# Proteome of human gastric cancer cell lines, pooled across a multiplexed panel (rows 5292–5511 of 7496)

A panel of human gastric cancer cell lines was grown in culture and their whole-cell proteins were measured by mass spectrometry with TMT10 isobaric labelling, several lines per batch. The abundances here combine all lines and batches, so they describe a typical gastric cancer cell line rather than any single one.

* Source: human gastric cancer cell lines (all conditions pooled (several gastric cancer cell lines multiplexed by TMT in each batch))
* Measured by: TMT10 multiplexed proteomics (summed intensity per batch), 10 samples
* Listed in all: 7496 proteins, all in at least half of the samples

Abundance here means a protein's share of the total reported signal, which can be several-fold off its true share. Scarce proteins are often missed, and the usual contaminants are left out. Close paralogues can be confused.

{"Gene": "MLLT1", "Name": "Protein ENL", "Share (ppm)": 3.1, "Detected in": "9/10"}
{"Gene": "MICALL1", "Name": "MICAL-like protein 1", "Share (ppm)": 3.1, "Detected in": "10/10"}
{"Gene": "RGS10", "Name": "Regulator of G-protein signaling 10", "Share (ppm)": 3.1, "Detected in": "10/10"}
{"Gene": "GATD1", "Name": "Glutamine amidotransferase-like class 1 domain-containing protein 1", "Share (ppm)": 3.1, "Detected in": "10/10"}
{"Gene": "TLK2", "Name": "Serine/threonine-protein kinase tousled-like 2", "Share (ppm)": 3.1, "Detected in": "10/10"}
{"Gene": "USF1", "Name": "Upstream stimulatory factor 1", "Share (ppm)": 3.1, "Detected in": "10/10"}
{"Gene": "BRMS1L", "Name": "Breast cancer metastasis-suppressor 1-like protein", "Share (ppm)": 3.1, "Detected in": "9/10"}
{"Gene": "TMEM38B", "Name": "Trimeric intracellular cation channel type B", "Share (ppm)": 3.1, "Detected in": "9/10"}
{"Gene": "ARL2BP", "Name": "ADP-ribosylation factor-like protein 2-binding protein", "Share (ppm)": 3.1, "Detected in": "9/10"}
{"Gene": "C1orf174", "Name": "UPF0688 protein C1orf174", "Share (ppm)": 3.1, "Detected in": "10/10"}
{"Gene": "SLC9A1", "Name": "Sodium/hydrogen exchanger 1", "Share (ppm)": 3.1, "Detected in": "10/10"}
{"Gene": "KYAT1", "Name": "Kynurenine--oxoglutarate transaminase 1", "Share (ppm)": 3.1, "Detected in": "6/10"}
{"Gene": "B3GNT3", "Name": "N-acetyllactosaminide beta-1,3-N-acetylglucosaminyltransferase 3", "Share (ppm)": 3.1, "Detected in": "10/10"}
{"Gene": "RIGI", "Name": "Antiviral innate immune response receptor RIG-I", "Share (ppm)": 3.1, "Detected in": "10/10"}
{"Gene": "ATM", "Name": "Serine-protein kinase ATM", "Share (ppm)": 3.1, "Detected in": "10/10"}
{"Gene": "GINS2", "Name": "DNA replication complex GINS protein PSF2", "Share (ppm)": 3.1, "Detected in": "10/10"}
{"Gene": "ACOX2", "Name": "Peroxisomal acyl-coenzyme A oxidase 2", "Share (ppm)": 3.1, "Detected in": "9/10"}
{"Gene": "PDZD8", "Name": "PDZ domain-containing protein 8", "Share (ppm)": 3, "Detected in": "10/10"}
{"Gene": "SDCBP2", "Name": "Syntenin-2", "Share (ppm)": 3, "Detected in": "10/10"}
{"Gene": "TRIM21", "Name": "E3 ubiquitin-protein ligase TRIM21", "Share (ppm)": 3, "Detected in": "10/10"}
{"Gene": "SNX18", "Name": "Sorting nexin-18", "Share (ppm)": 3, "Detected in": "10/10"}
{"Gene": "PMS2", "Name": "Mismatch repair endonuclease PMS2", "Share (ppm)": 3, "Detected in": "10/10"}
{"Gene": "KIF1C", "Name": "Kinesin-like protein KIF1C", "Share (ppm)": 3, "Detected in": "10/10"}
{"Gene": "RPS6KB1", "Name": "Ribosomal protein S6 kinase beta-1", "Share (ppm)": 3, "Detected in": "10/10"}
{"Gene": "AK6", "Name": "Adenylate kinase isoenzyme 6", "Share (ppm)": 3, "Detected in": "10/10"}
{"Gene": "CSPG4", "Name": "Chondroitin sulfate proteoglycan 4", "Share (ppm)": 3, "Detected in": "5/10"}
{"Gene": "DNAJB2", "Name": "DnaJ homolog subfamily B member 2", "Share (ppm)": 3, "Detected in": "10/10"}
{"Gene": "ZBTB33", "Name": "Transcriptional regulator Kaiso", "Share (ppm)": 3, "Detected in": "10/10"}
{"Gene": "CCNL1", "Name": "Cyclin-L1", "Share (ppm)": 3, "Detected in": "10/10"}
{"Gene": "B3GAT3", "Name": "Galactosylgalactosylxylosylprotein 3-beta-glucuronosyltransferase 3", "Share (ppm)": 3, "Detected in": "10/10"}
{"Gene": "PXMP4", "Name": "Peroxisomal membrane protein 4", "Share (ppm)": 3, "Detected in": "10/10"}
{"Gene": "GTF2H2C/GTF2H2", "Name": "General transcription factor IIH subunit 2-like protein", "Share (ppm)": 3, "Detected in": "10/10"}
{"Gene": "MSTO1", "Name": "Protein misato homolog 1", "Share (ppm)": 3, "Detected in": "10/10"}
{"Gene": "NUDT3", "Name": "Diphosphoinositol polyphosphate phosphohydrolase 1", "Share (ppm)": 3, "Detected in": "10/10"}
{"Gene": "MFGE8", "Name": "Lactadherin", "Share (ppm)": 3, "Detected in": "10/10"}
{"Gene": "PNISR", "Name": "Arginine/serine-rich protein PNISR", "Share (ppm)": 3, "Detected in": "8/10"}
{"Gene": "PEDS1", "Name": "Plasmanylethanolamine desaturase 1", "Share (ppm)": 3, "Detected in": "10/10"}
{"Gene": "CLMN", "Name": "Calmin", "Share (ppm)": 3, "Detected in": "10/10"}
{"Gene": "ITM2C", "Name": "Integral membrane protein 2C", "Share (ppm)": 3, "Detected in": "10/10"}
{"Gene": "SLC27A3", "Name": "Long-chain fatty acid transport protein 3", "Share (ppm)": 3, "Detected in": "9/10"}
{"Gene": "SDHAF4", "Name": "Succinate dehydrogenase assembly factor 4, mitochondrial", "Share (ppm)": 3, "Detected in": "10/10"}
{"Gene": "TMEM141", "Name": "Transmembrane protein 141", "Share (ppm)": 3, "Detected in": "10/10"}
{"Gene": "RANBP10", "Name": "Ran-binding protein 10", "Share (ppm)": 3, "Detected in": "10/10"}
{"Gene": "MGA", "Name": "MAX gene-associated protein", "Share (ppm)": 3, "Detected in": "10/10"}
{"Gene": "DGUOK", "Name": "Deoxyguanosine kinase, mitochondrial", "Share (ppm)": 3, "Detected in": "9/10"}
{"Gene": "EPN2", "Name": "Epsin-2", "Share (ppm)": 3, "Detected in": "10/10"}
{"Gene": "R3HCC1", "Name": "R3H and coiled-coil domain-containing protein 1", "Share (ppm)": 3, "Detected in": "10/10"}
{"Gene": "Q6ZSR9", "Name": "Uncharacterized protein FLJ45252", "Share (ppm)": 3, "Detected in": "10/10"}
{"Gene": "SHARPIN", "Name": "Sharpin", "Share (ppm)": 3, "Detected in": "10/10"}
{"Gene": "FAM133B", "Name": "Protein FAM133B", "Share (ppm)": 3, "Detected in": "10/10"}
{"Gene": "MRPS18C", "Name": "Small ribosomal subunit protein bS18m", "Share (ppm)": 3, "Detected in": "10/10"}
{"Gene": "RALBP1", "Name": "RalA-binding protein 1", "Share (ppm)": 3, "Detected in": "10/10"}
{"Gene": "LRRC8D", "Name": "Volume-regulated anion channel subunit LRRC8D", "Share (ppm)": 3, "Detected in": "10/10"}
{"Gene": "UBE2E3/UBE2E2", "Name": "Ubiquitin-conjugating enzyme E2 E3", "Share (ppm)": 3, "Detected in": "10/10"}
{"Gene": "ZCCHC17", "Name": "Zinc finger CCHC domain-containing protein 17", "Share (ppm)": 3, "Detected in": "10/10"}
{"Gene": "TMEM9B", "Name": "Transmembrane protein 9B", "Share (ppm)": 3, "Detected in": "10/10"}
{"Gene": "PKN1", "Name": "Serine/threonine-protein kinase N1", "Share (ppm)": 3, "Detected in": "10/10"}
{"Gene": "XXYLT1", "Name": "Xyloside xylosyltransferase 1", "Share (ppm)": 3, "Detected in": "9/10"}
{"Gene": "SGF29", "Name": "SAGA-associated factor 29", "Share (ppm)": 2.9, "Detected in": "10/10"}
{"Gene": "CDK8", "Name": "Cyclin-dependent kinase 8", "Share (ppm)": 2.9, "Detected in": "10/10"}
{"Gene": "MTG1", "Name": "Mitochondrial ribosome-associated GTPase 1", "Share (ppm)": 2.9, "Detected in": "10/10"}
{"Gene": "PRXL2B", "Name": "Prostamide/prostaglandin F synthase", "Share (ppm)": 2.9, "Detected in": "10/10"}
{"Gene": "GSE1", "Name": "Genetic suppressor element 1", "Share (ppm)": 2.9, "Detected in": "10/10"}
{"Gene": "ABHD2", "Name": "Monoacylglycerol lipase ABHD2", "Share (ppm)": 2.9, "Detected in": "9/10"}
{"Gene": "PGM2L1", "Name": "Glucose 1,6-bisphosphate synthase", "Share (ppm)": 2.9, "Detected in": "10/10"}
{"Gene": "POLR2F", "Name": "DNA-directed RNA polymerases I, II, and III subunit RPABC2", "Share (ppm)": 2.9, "Detected in": "7/10"}
{"Gene": "PRKD2", "Name": "Serine/threonine-protein kinase D2", "Share (ppm)": 2.9, "Detected in": "9/10"}
{"Gene": "DCTN5", "Name": "Dynactin subunit 5", "Share (ppm)": 2.9, "Detected in": "9/10"}
{"Gene": "LGALS9/LGALS9C/LGALS9B", "Name": "Galectin-9", "Share (ppm)": 2.9, "Detected in": "6/10"}
{"Gene": "ALG11", "Name": "GDP-Man:Man(3)GlcNAc(2)-PP-Dol alpha-1,2-mannosyltransferase", "Share (ppm)": 2.9, "Detected in": "10/10"}
{"Gene": "TRAPPC4", "Name": "Trafficking protein particle complex subunit 4", "Share (ppm)": 2.9, "Detected in": "10/10"}
{"Gene": "NKTR", "Name": "NK-tumor recognition protein", "Share (ppm)": 2.9, "Detected in": "10/10"}
{"Gene": "SARAF", "Name": "Store-operated calcium entry-associated regulatory factor", "Share (ppm)": 2.9, "Detected in": "10/10"}
{"Gene": "GCNT3", "Name": "Beta-1,3-galactosyl-O-glycosyl-glycoprotein beta-1,6-N-acetylglucosaminyltransferase 3", "Share (ppm)": 2.9, "Detected in": "9/10"}
{"Gene": "PAXIP1", "Name": "PAX-interacting protein 1", "Share (ppm)": 2.9, "Detected in": "10/10"}
{"Gene": "MINK1", "Name": "Misshapen-like kinase 1", "Share (ppm)": 2.9, "Detected in": "10/10"}
{"Gene": "ATP2A3", "Name": "Sarcoplasmic/endoplasmic reticulum calcium ATPase 3", "Share (ppm)": 2.9, "Detected in": "10/10"}
{"Gene": "WDR13", "Name": "WD repeat-containing protein 13", "Share (ppm)": 2.9, "Detected in": "10/10"}
{"Gene": "CASP7", "Name": "Caspase-7", "Share (ppm)": 2.9, "Detected in": "10/10"}
{"Gene": "FAS", "Name": "Tumor necrosis factor receptor superfamily member 6", "Share (ppm)": 2.9, "Detected in": "10/10"}
{"Gene": "CDKN2A", "Name": "Tumor suppressor ARF", "Share (ppm)": 2.9, "Detected in": "10/10"}
{"Gene": "AGO1", "Name": "Protein argonaute-1", "Share (ppm)": 2.9, "Detected in": "10/10"}
{"Gene": "ARV1", "Name": "Protein ARV1", "Share (ppm)": 2.9, "Detected in": "10/10"}
{"Gene": "MDP1", "Name": "Magnesium-dependent phosphatase 1", "Share (ppm)": 2.9, "Detected in": "10/10"}
{"Gene": "MRM2", "Name": "rRNA methyltransferase 2, mitochondrial", "Share (ppm)": 2.9, "Detected in": "10/10"}
{"Gene": "MTFR1L", "Name": "Mitochondrial fission regulator 1-like", "Share (ppm)": 2.9, "Detected in": "10/10"}
{"Gene": "ANKRD22", "Name": "Ankyrin repeat domain-containing protein 22", "Share (ppm)": 2.9, "Detected in": "9/10"}
{"Gene": "BDH2", "Name": "Dehydrogenase/reductase SDR family member 6", "Share (ppm)": 2.9, "Detected in": "8/10"}
{"Gene": "CHCHD10", "Name": "Coiled-coil-helix-coiled-coil-helix domain-containing protein 10, mitochondrial", "Share (ppm)": 2.9, "Detected in": "10/10"}
{"Gene": "SORBS1", "Name": "Sorbin and SH3 domain-containing protein 1", "Share (ppm)": 2.9, "Detected in": "10/10"}
{"Gene": "MGLL", "Name": "Monoglyceride lipase", "Share (ppm)": 2.9, "Detected in": "10/10"}
{"Gene": "TASOR2", "Name": "Protein TASOR 2", "Share (ppm)": 2.9, "Detected in": "10/10"}
{"Gene": "ZKSCAN1", "Name": "Zinc finger protein with KRAB and SCAN domains 1", "Share (ppm)": 2.9, "Detected in": "9/10"}
{"Gene": "ARL14EP", "Name": "ARL14 effector protein", "Share (ppm)": 2.9, "Detected in": "10/10"}
{"Gene": "REG4", "Name": "Regenerating islet-derived protein 4", "Share (ppm)": 2.9, "Detected in": "7/10"}
{"Gene": "GPNMB", "Name": "Transmembrane glycoprotein NMB", "Share (ppm)": 2.9, "Detected in": "7/10"}
{"Gene": "HIF1AN", "Name": "Hypoxia-inducible factor 1-alpha inhibitor", "Share (ppm)": 2.9, "Detected in": "10/10"}
{"Gene": "ALDH3B1", "Name": "Aldehyde dehydrogenase family 3 member B1", "Share (ppm)": 2.9, "Detected in": "10/10"}
{"Gene": "DIPK2A", "Name": "Divergent protein kinase domain 2A", "Share (ppm)": 2.9, "Detected in": "10/10"}
{"Gene": "VCX2/VCX3A/VCX/…", "Name": "Variable charge X-linked protein 2", "Share (ppm)": 2.9, "Detected in": "5/10"}
{"Gene": "COBL", "Name": "Protein cordon-bleu", "Share (ppm)": 2.9, "Detected in": "10/10"}
{"Gene": "ARID4A", "Name": "AT-rich interactive domain-containing protein 4A", "Share (ppm)": 2.8, "Detected in": "10/10"}
{"Gene": "TOR3A", "Name": "Torsin-3A", "Share (ppm)": 2.8, "Detected in": "10/10"}
{"Gene": "MAPK9", "Name": "Mitogen-activated protein kinase 9", "Share (ppm)": 2.8, "Detected in": "10/10"}
{"Gene": "GLE1", "Name": "mRNA export factor GLE1", "Share (ppm)": 2.8, "Detected in": "10/10"}
{"Gene": "MB21D2", "Name": "Nucleotidyltransferase MB21D2", "Share (ppm)": 2.8, "Detected in": "10/10"}
{"Gene": "ENTPD6", "Name": "Ectonucleoside triphosphate diphosphohydrolase 6", "Share (ppm)": 2.8, "Detected in": "10/10"}
{"Gene": "GAN", "Name": "Gigaxonin", "Share (ppm)": 2.8, "Detected in": "10/10"}
{"Gene": "IGSF8", "Name": "Immunoglobulin superfamily member 8", "Share (ppm)": 2.8, "Detected in": "9/10"}
{"Gene": "MSL1", "Name": "Male-specific lethal 1 homolog", "Share (ppm)": 2.8, "Detected in": "10/10"}
{"Gene": "FBXO7", "Name": "F-box only protein 7", "Share (ppm)": 2.8, "Detected in": "10/10"}
{"Gene": "TNS4", "Name": "Tensin-4", "Share (ppm)": 2.8, "Detected in": "10/10"}
{"Gene": "DACH1", "Name": "Dachshund homolog 1", "Share (ppm)": 2.8, "Detected in": "7/10"}
{"Gene": "BCL7B", "Name": "B-cell CLL/lymphoma 7 protein family member B", "Share (ppm)": 2.8, "Detected in": "8/10"}
{"Gene": "EML3", "Name": "Echinoderm microtubule-associated protein-like 3", "Share (ppm)": 2.8, "Detected in": "10/10"}
{"Gene": "PUM2", "Name": "Pumilio homolog 2", "Share (ppm)": 2.8, "Detected in": "10/10"}
{"Gene": "HPF1", "Name": "Histone PARylation factor 1", "Share (ppm)": 2.8, "Detected in": "10/10"}
{"Gene": "PCIF1", "Name": "mRNA (2'-O-methyladenosine-N(6)-)-methyltransferase", "Share (ppm)": 2.8, "Detected in": "9/10"}
{"Gene": "NEMP1", "Name": "Nuclear envelope integral membrane protein 1", "Share (ppm)": 2.8, "Detected in": "8/10"}
{"Gene": "YRDC", "Name": "Threonylcarbamoyl-AMP synthase", "Share (ppm)": 2.8, "Detected in": "10/10"}
{"Gene": "FHL3", "Name": "Four and a half LIM domains protein 3", "Share (ppm)": 2.8, "Detected in": "9/10"}
{"Gene": "TMC4", "Name": "Voltage-gated chloride channel TMC4", "Share (ppm)": 2.8, "Detected in": "10/10"}
{"Gene": "MNAT1", "Name": "CDK-activating kinase assembly factor MAT1", "Share (ppm)": 2.8, "Detected in": "10/10"}
{"Gene": "KHDC4", "Name": "KH homology domain-containing protein 4", "Share (ppm)": 2.8, "Detected in": "10/10"}
{"Gene": "ERCC5", "Name": "DNA excision repair protein ERCC-5", "Share (ppm)": 2.8, "Detected in": "10/10"}
{"Gene": "CCNH", "Name": "Cyclin-H", "Share (ppm)": 2.8, "Detected in": "10/10"}
{"Gene": "ING5", "Name": "Inhibitor of growth protein 5", "Share (ppm)": 2.8, "Detected in": "10/10"}
{"Gene": "CBL", "Name": "E3 ubiquitin-protein ligase CBL", "Share (ppm)": 2.8, "Detected in": "10/10"}
{"Gene": "GULP1", "Name": "PTB domain-containing engulfment adapter protein 1", "Share (ppm)": 2.8, "Detected in": "10/10"}
{"Gene": "FOCAD", "Name": "Focadhesin", "Share (ppm)": 2.8, "Detected in": "10/10"}
{"Gene": "CEP85", "Name": "Centrosomal protein of 85 kDa", "Share (ppm)": 2.8, "Detected in": "10/10"}
{"Gene": "CLDN2", "Name": "Claudin-2", "Share (ppm)": 2.8, "Detected in": "9/10"}
{"Gene": "PPP1R11", "Name": "E3 ubiquitin-protein ligase PPP1R11", "Share (ppm)": 2.8, "Detected in": "10/10"}
{"Gene": "CCDC93", "Name": "Coiled-coil domain-containing protein 93", "Share (ppm)": 2.8, "Detected in": "10/10"}
{"Gene": "WDR76", "Name": "WD repeat-containing protein 76", "Share (ppm)": 2.8, "Detected in": "8/10"}
{"Gene": "SELENOO", "Name": "Protein adenylyltransferase SelO, mitochondrial", "Share (ppm)": 2.8, "Detected in": "10/10"}
{"Gene": "SLC5A3", "Name": "Sodium/myo-inositol cotransporter", "Share (ppm)": 2.8, "Detected in": "10/10"}
{"Gene": "DNAJB4", "Name": "DnaJ homolog subfamily B member 4", "Share (ppm)": 2.8, "Detected in": "9/10"}
{"Gene": "ZNFX1", "Name": "NFX1-type zinc finger-containing protein 1", "Share (ppm)": 2.8, "Detected in": "10/10"}
{"Gene": "MLPH", "Name": "Melanophilin", "Share (ppm)": 2.8, "Detected in": "10/10"}
{"Gene": "METTL15", "Name": "12S rRNA N(4)-cytidine methyltransferase METTL15", "Share (ppm)": 2.8, "Detected in": "10/10"}
{"Gene": "MTARC2", "Name": "Mitochondrial amidoxime reducing component 2", "Share (ppm)": 2.8, "Detected in": "10/10"}
{"Gene": "SP110", "Name": "Sp110 nuclear body protein", "Share (ppm)": 2.8, "Detected in": "10/10"}
{"Gene": "ZNF579", "Name": "Zinc finger protein 579", "Share (ppm)": 2.7, "Detected in": "10/10"}
{"Gene": "CACUL1", "Name": "CDK2-associated and cullin domain-containing protein 1", "Share (ppm)": 2.7, "Detected in": "10/10"}
{"Gene": "MORC3", "Name": "MORC family CW-type zinc finger protein 3", "Share (ppm)": 2.7, "Detected in": "10/10"}
{"Gene": "MAP3K7", "Name": "Mitogen-activated protein kinase kinase kinase 7", "Share (ppm)": 2.7, "Detected in": "10/10"}
{"Gene": "RBPJ", "Name": "Recombining binding protein suppressor of hairless", "Share (ppm)": 2.7, "Detected in": "10/10"}
{"Gene": "KANSL2", "Name": "KAT8 regulatory NSL complex subunit 2", "Share (ppm)": 2.7, "Detected in": "9/10"}
{"Gene": "TYMP", "Name": "Thymidine phosphorylase", "Share (ppm)": 2.7, "Detected in": "9/10"}
{"Gene": "LGR4", "Name": "Leucine-rich repeat-containing G-protein coupled receptor 4", "Share (ppm)": 2.7, "Detected in": "10/10"}
{"Gene": "PIGO", "Name": "GPI ethanolamine phosphate transferase 3, catalytic subunit", "Share (ppm)": 2.7, "Detected in": "10/10"}
{"Gene": "NCOA6", "Name": "Nuclear receptor coactivator 6", "Share (ppm)": 2.7, "Detected in": "10/10"}
{"Gene": "VIPAS39", "Name": "Spermatogenesis-defective protein 39 homolog", "Share (ppm)": 2.7, "Detected in": "9/10"}
{"Gene": "TMX4", "Name": "Thioredoxin-related transmembrane protein 4", "Share (ppm)": 2.7, "Detected in": "10/10"}
{"Gene": "ZNF385A", "Name": "Zinc finger protein 385A", "Share (ppm)": 2.7, "Detected in": "9/10"}
{"Gene": "HIRA", "Name": "Protein HIRA", "Share (ppm)": 2.7, "Detected in": "10/10"}
{"Gene": "SEC22A", "Name": "Vesicle-trafficking protein SEC22a", "Share (ppm)": 2.7, "Detected in": "10/10"}
{"Gene": "MARVELD3", "Name": "MARVEL domain-containing protein 3", "Share (ppm)": 2.7, "Detected in": "10/10"}
{"Gene": "ASAP2", "Name": "Arf-GAP with SH3 domain, ANK repeat and PH domain-containing protein 2", "Share (ppm)": 2.7, "Detected in": "10/10"}
{"Gene": "VPS41", "Name": "Vacuolar protein sorting-associated protein 41 homolog", "Share (ppm)": 2.7, "Detected in": "10/10"}
{"Gene": "ATXN7L3B", "Name": "Ataxin-7-like protein 3B", "Share (ppm)": 2.7, "Detected in": "9/10"}
{"Gene": "DCAF8", "Name": "DDB1- and CUL4-associated factor 8", "Share (ppm)": 2.7, "Detected in": "10/10"}
{"Gene": "FASTKD1", "Name": "FAST kinase domain-containing protein 1, mitochondrial", "Share (ppm)": 2.7, "Detected in": "10/10"}
{"Gene": "CLYBL", "Name": "Citramalyl-CoA lyase, mitochondrial", "Share (ppm)": 2.7, "Detected in": "10/10"}
{"Gene": "FOXA2", "Name": "Hepatocyte nuclear factor 3-beta", "Share (ppm)": 2.7, "Detected in": "8/10"}
{"Gene": "GMEB1", "Name": "Glucocorticoid modulatory element-binding protein 1", "Share (ppm)": 2.7, "Detected in": "10/10"}
{"Gene": "TRIM65", "Name": "E3 ubiquitin-protein ligase TRIM65", "Share (ppm)": 2.7, "Detected in": "10/10"}
{"Gene": "SETD1A", "Name": "Histone-lysine N-methyltransferase SETD1A", "Share (ppm)": 2.7, "Detected in": "10/10"}
{"Gene": "CDC34", "Name": "Ubiquitin-conjugating enzyme E2 R1", "Share (ppm)": 2.7, "Detected in": "10/10"}
{"Gene": "GNPTG", "Name": "N-acetylglucosamine-1-phosphotransferase subunit gamma", "Share (ppm)": 2.7, "Detected in": "10/10"}
{"Gene": "HDAC7", "Name": "Histone deacetylase 7", "Share (ppm)": 2.7, "Detected in": "10/10"}
{"Gene": "BSCL2", "Name": "Seipin", "Share (ppm)": 2.7, "Detected in": "8/10"}
{"Gene": "UBASH3B", "Name": "Ubiquitin-associated and SH3 domain-containing protein B", "Share (ppm)": 2.7, "Detected in": "10/10"}
{"Gene": "SIRT3", "Name": "NAD-dependent protein deacetylase sirtuin-3, mitochondrial", "Share (ppm)": 2.7, "Detected in": "8/10"}
{"Gene": "GRAMD4", "Name": "GRAM domain-containing protein 4", "Share (ppm)": 2.7, "Detected in": "10/10"}
{"Gene": "DLG5", "Name": "Disks large homolog 5", "Share (ppm)": 2.7, "Detected in": "10/10"}
{"Gene": "CCNB2", "Name": "G2/mitotic-specific cyclin-B2", "Share (ppm)": 2.7, "Detected in": "10/10"}
{"Gene": "ZNG1A/ZNG1B/ZNG1E/…", "Name": "Zinc-regulated GTPase metalloprotein activator 1A", "Share (ppm)": 2.7, "Detected in": "10/10"}
{"Gene": "ULBP2/RAET1L/RAET1G", "Name": "UL16-binding protein 2", "Share (ppm)": 2.7, "Detected in": "10/10"}
{"Gene": "HAUS2", "Name": "HAUS augmin-like complex subunit 2", "Share (ppm)": 2.7, "Detected in": "9/10"}
{"Gene": "GABPB1", "Name": "GA-binding protein subunit beta-1", "Share (ppm)": 2.7, "Detected in": "9/10"}
{"Gene": "GSTM1", "Name": "Glutathione S-transferase Mu 1", "Share (ppm)": 2.6, "Detected in": "6/10"}
{"Gene": "ACOX3", "Name": "Peroxisomal acyl-coenzyme A oxidase 3", "Share (ppm)": 2.6, "Detected in": "10/10"}
{"Gene": "SULT2B1", "Name": "Sulfotransferase 2B1", "Share (ppm)": 2.6, "Detected in": "10/10"}
{"Gene": "CCDC85C", "Name": "Coiled-coil domain-containing protein 85C", "Share (ppm)": 2.6, "Detected in": "10/10"}
{"Gene": "THADA", "Name": "tRNA (32-2'-O)-methyltransferase regulator THADA", "Share (ppm)": 2.6, "Detected in": "10/10"}
{"Gene": "PHACTR4", "Name": "Phosphatase and actin regulator 4", "Share (ppm)": 2.6, "Detected in": "10/10"}
{"Gene": "FAM32A", "Name": "Protein FAM32A", "Share (ppm)": 2.6, "Detected in": "8/10"}
{"Gene": "SHQ1", "Name": "Protein SHQ1 homolog", "Share (ppm)": 2.6, "Detected in": "8/10"}
{"Gene": "RAB3B", "Name": "Ras-related protein Rab-3B", "Share (ppm)": 2.6, "Detected in": "8/10"}
{"Gene": "TSR3", "Name": "18S rRNA aminocarboxypropyltransferase", "Share (ppm)": 2.6, "Detected in": "10/10"}
{"Gene": "B3GLCT", "Name": "Beta-1,3-glucosyltransferase", "Share (ppm)": 2.6, "Detected in": "10/10"}
{"Gene": "SDHAF3", "Name": "Succinate dehydrogenase assembly factor 3, mitochondrial", "Share (ppm)": 2.6, "Detected in": "10/10"}
{"Gene": "RPP25L", "Name": "Ribonuclease P protein subunit p25-like protein", "Share (ppm)": 2.6, "Detected in": "9/10"}
{"Gene": "CEP97", "Name": "Centrosomal protein of 97 kDa", "Share (ppm)": 2.6, "Detected in": "10/10"}
{"Gene": "IL1RAP", "Name": "Interleukin-1 receptor accessory protein", "Share (ppm)": 2.6, "Detected in": "10/10"}
{"Gene": "ACTR8", "Name": "Actin-related protein 8", "Share (ppm)": 2.6, "Detected in": "10/10"}
{"Gene": "TMEM40", "Name": "Transmembrane protein 40", "Share (ppm)": 2.6, "Detected in": "8/10"}
{"Gene": "NUMBL", "Name": "Numb-like protein", "Share (ppm)": 2.6, "Detected in": "9/10"}
{"Gene": "TMEM238", "Name": "Transmembrane protein 238", "Share (ppm)": 2.6, "Detected in": "10/10"}
{"Gene": "ZNF417", "Name": "Zinc finger protein 417", "Share (ppm)": 2.6, "Detected in": "10/10"}
{"Gene": "RALGAPA2", "Name": "Ral GTPase-activating protein subunit alpha-2", "Share (ppm)": 2.6, "Detected in": "10/10"}
{"Gene": "D2HGDH", "Name": "D-2-hydroxyglutarate dehydrogenase, mitochondrial", "Share (ppm)": 2.6, "Detected in": "10/10"}
{"Gene": "NR2C2AP", "Name": "Nuclear receptor 2C2-associated protein", "Share (ppm)": 2.6, "Detected in": "10/10"}
{"Gene": "CA9", "Name": "Carbonic anhydrase 9", "Share (ppm)": 2.6, "Detected in": "9/10"}
{"Gene": "MTCL1", "Name": "Microtubule cross-linking factor 1", "Share (ppm)": 2.6, "Detected in": "10/10"}
{"Gene": "UGT1A10/UGT1A7", "Name": "UDP-glucuronosyltransferase 1A10", "Share (ppm)": 2.6, "Detected in": "10/10"}
{"Gene": "HAUS8", "Name": "HAUS augmin-like complex subunit 8", "Share (ppm)": 2.6, "Detected in": "10/10"}
{"Gene": "GATAD1", "Name": "GATA zinc finger domain-containing protein 1", "Share (ppm)": 2.6, "Detected in": "10/10"}
{"Gene": "POP4", "Name": "Ribonuclease P protein subunit p29", "Share (ppm)": 2.6, "Detected in": "10/10"}
{"Gene": "IL1RN", "Name": "Interleukin-1 receptor antagonist protein", "Share (ppm)": 2.6, "Detected in": "10/10"}
{"Gene": "GINS1", "Name": "DNA replication complex GINS protein PSF1", "Share (ppm)": 2.6, "Detected in": "10/10"}
{"Gene": "NDFIP1", "Name": "NEDD4 family-interacting protein 1", "Share (ppm)": 2.6, "Detected in": "10/10"}
{"Gene": "FAM118B", "Name": "Protein FAM118B", "Share (ppm)": 2.6, "Detected in": "10/10"}
{"Gene": "KLC3", "Name": "Kinesin light chain 3", "Share (ppm)": 2.6, "Detected in": "9/10"}
{"Gene": "TIMM10B", "Name": "Mitochondrial import inner membrane translocase subunit Tim10 B", "Share (ppm)": 2.6, "Detected in": "10/10"}
{"Gene": "CSRP2", "Name": "Cysteine and glycine-rich protein 2", "Share (ppm)": 2.6, "Detected in": "8/10"}
{"Gene": "PICK1", "Name": "PRKCA-binding protein", "Share (ppm)": 2.6, "Detected in": "10/10"}
{"Gene": "ZNF629", "Name": "Zinc finger protein 629", "Share (ppm)": 2.6, "Detected in": "10/10"}